## Sus scrofa SSPN – sarcospan

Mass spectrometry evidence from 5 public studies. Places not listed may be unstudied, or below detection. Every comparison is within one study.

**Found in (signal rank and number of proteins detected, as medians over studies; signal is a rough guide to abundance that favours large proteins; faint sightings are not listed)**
- heart left ventricle | no. 1300 of 3500 (1 study)
- longissimus dorsi muscle | no. 1900 of 5100 (1 study)
- heart | no. 1500 of 2400 (1 study)
- right ventricle | no. 2700 of 5000 (1 study)
- left ventricle | no. 2800 of 5000 (1 study)
- lung | no. 3200 of 6100 (1 study)
- left atrium | no. 3100 of 5200 (1 study)
- right atrium | no. 3100 of 5200 (1 study)

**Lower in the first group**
- 6 months vs 0 months old, large-body Lijiang pigs [longissimus dorsi muscle of large-body Lijiang pigs]: 1.9× (n=3)
- 6 months vs 0 months old, small-body Lijiang pigs [longissimus dorsi muscle of small-body Lijiang pigs]: 1.7× (n=3)